== Steroid levels in the brain of male fetal rats from Sprague-Dawley dams on a control diet ==

Brains were collected from male fetuses of pregnant Sprague-Dawley rats fed a control diet. A targeted LC-MS/MS panel quantified pregnenolone, progesterone, corticosteroids, androgens and estrogens. The study examines whether disrupted maternal zinc homeostasis or exposure to the plasticizer DEHP alters the steroid environment of the developing fetus.

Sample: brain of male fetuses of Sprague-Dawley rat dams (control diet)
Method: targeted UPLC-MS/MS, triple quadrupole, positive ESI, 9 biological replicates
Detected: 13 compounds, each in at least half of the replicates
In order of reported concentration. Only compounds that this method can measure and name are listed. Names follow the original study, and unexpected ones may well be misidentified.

1. Corticosterone or 11-Deoxycorticosterone
2. Estrone
3. Pregnenolone
4. Progesterone
5. Estradiol
6. Dehydroepiandrosterone: detected in 8 of 9
7. 17-Hydroxypregnenolone: detected in 6 of 9
8. Aldosterone
9. Testosterone
10. 11-Deoxycorticosterone
11. Cortisol: detected in 6 of 9
12. 17-Hydroxyprogesterone: detected in 7 of 9
13. Cortisone

The leading row is a combined measurement of corticosterone and 11-deoxycorticosterone, which the assay did not separate. Estrone ranks second, ahead of pregnenolone and progesterone. Cortisol and cortisone are present only at trace levels, as expected in rodents, where corticosterone is the main glucocorticoid.